== Root glucosinolates of clubroot-resistant Brassica napus seven days after Plasmodiophora brassicae inoculation ==

Seedlings of a clubroot-resistant doubled-haploid canola line were inoculated with a single-spore isolate of Plasmodiophora brassicae pathotype 3H, and their roots were harvested a week later. P. brassicae is an obligate biotrophic protist that infects root hairs and later root cortex, causing galls in susceptible plants. Glucosinolates are the sulfur-containing defence metabolites of crucifers. Their indolic forms derive from tryptophan and are connected to auxin metabolism, which is central to gall formation.

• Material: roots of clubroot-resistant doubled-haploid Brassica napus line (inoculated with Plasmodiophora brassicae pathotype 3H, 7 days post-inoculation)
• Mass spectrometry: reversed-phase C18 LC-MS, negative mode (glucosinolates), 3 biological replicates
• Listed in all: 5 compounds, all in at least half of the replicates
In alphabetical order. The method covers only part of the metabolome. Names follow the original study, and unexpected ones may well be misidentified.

• 4-Hydroxyglucobrassicin
• Glucobrassicin
• Gluconapin
• Gluconasturtiin
• Neoglucobrassicin

Aliphatic (gluconapin), indolic (glucobrassicin, 4-hydroxyglucobrassicin, neoglucobrassicin) and aromatic (gluconasturtiin) glucosinolates are all listed. The list is not ranked by amount.